Danio rerio lgals3b – Galectin [Q32PT4]

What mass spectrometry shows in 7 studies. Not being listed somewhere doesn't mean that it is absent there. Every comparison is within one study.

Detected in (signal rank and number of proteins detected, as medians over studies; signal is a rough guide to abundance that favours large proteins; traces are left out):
* atrium — #500 of 5300 (1 study)
* ventricle — #670 of 5000 (1 study)
* PAC2 cells — #910 of 6400 (1 study)
* larva — #950 of 6000 (1 study)
* liver — #920 of 5200 (1 study)
* sperm — #1300 of 4700 (1 study)
* eye — #1400 of 2700 (1 study)

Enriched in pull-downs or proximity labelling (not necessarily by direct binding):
* BONCAT (DBCO-agarose click) pull-downs from whole zebrafish larvae | AHA-labeled (4 mM, 48 h) vs unlabeled control | 8.8x (n=3)

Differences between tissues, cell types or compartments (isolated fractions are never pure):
* lens of adult wild-type AB zebrafish | lens nucleus vs lens cortex | 2.3x higher (n=3)